## XTH11, Probable xyloglucan endotransglucosylase/hydrolase protein 11 in Arabidopsis thaliana

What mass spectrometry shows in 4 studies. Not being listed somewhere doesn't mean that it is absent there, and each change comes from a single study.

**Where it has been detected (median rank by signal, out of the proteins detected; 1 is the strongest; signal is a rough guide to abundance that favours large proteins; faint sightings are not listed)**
seed; #550 of 4400 (2 studies, 440 to 670)
seedling; #3100 of 5000 (1 study)

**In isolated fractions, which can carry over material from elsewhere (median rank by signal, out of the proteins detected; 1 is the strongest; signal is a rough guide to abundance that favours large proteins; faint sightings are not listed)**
seed, polysomes; #770 of 6400 (1 study)
seed, monosomes; #1200 of 6300 (1 study)

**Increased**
seeds of Arabidopsis thaliana accession Cvi-0 vs seeds of Arabidopsis thaliana accession Col-0 | Cvi-0 vs Col-0, imbibed seeds, monosomal fraction | 4-fold (n=3)
seeds of Arabidopsis thaliana accession Cvi-0 vs seeds of Arabidopsis thaliana accession Col-0 | Cvi-0 vs Col-0, imbibed seeds, polysomal fraction | 2.5-fold (n=3)

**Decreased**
seeds of Arabidopsis thaliana accession Cvi-0 | imbibed (48 h) vs after-ripened seeds, monosomal fraction | 1.9-fold (n=3)
whole seedlings of Arabidopsis thaliana Col-0 grown 3 days in the dark | 96 h white light vs 0 h (etiolated) | 2.9-fold (n=3)